Mgmt Methylated-DNA--protein-cysteine methyltransferase, Rattus norvegicus

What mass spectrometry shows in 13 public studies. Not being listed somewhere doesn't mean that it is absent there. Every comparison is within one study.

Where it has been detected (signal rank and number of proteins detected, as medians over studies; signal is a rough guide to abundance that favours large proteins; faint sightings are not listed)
• PC12 cells  rank 1500 of 3900 (1 study)
• spleen  rank 1800 of 2600 (1 study)
• cardiac fibroblasts  rank 1900 of 2800 (1 study)
• glomerulus  rank 3300 of 6200 (1 study)
• submandibular gland  rank 3100 of 4700 (1 study)
• liver  rank 3800 of 5900 (2 studies, 3000 to 4500)
• kidney tubules  rank 4000 of 5900 (1 study)
• bone marrow mesenchymal stromal cells  rank 4800 of 7300 (1 study)
• heart primordium  rank 4900 of 7200 (1 study)
• INS-1E cells  rank 6300 of 10000 (1 study)

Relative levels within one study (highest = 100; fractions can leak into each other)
• fractions of INS-1E cells: cytoplasm 100, whole 25, membranes 4

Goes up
• angiotumoroid (tumor cells plus microvascular fragments) vs tumor cell spheroid, in angiotumoroids of primary rat breast tumor cells co-cultured with adipose-derived microvascular fragments in low-attachment culture vs spheroids of primary rat breast tumor cells grown in low-attachment culture: 1.7x (n=4)
• 7-day myotubes vs undifferentiated myoblasts, in membrane-enriched fraction of rat L6 myoblast cell line differentiated into myotubes: 1.5x (n=3)
• Tbx18 transduction vs GFP transduction, in neonatal rat ventricular myocytes in culture: 1.6x (n=5)

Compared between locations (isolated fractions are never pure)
• cytoplasm vs total lysate, in Rattus norvegicus INS-1E cells: 2.7x higher (n=3)
• tubules vs glomeruli, after ex vivo perifusion, in Rattus norvegicus: 2.7x lower (n=3)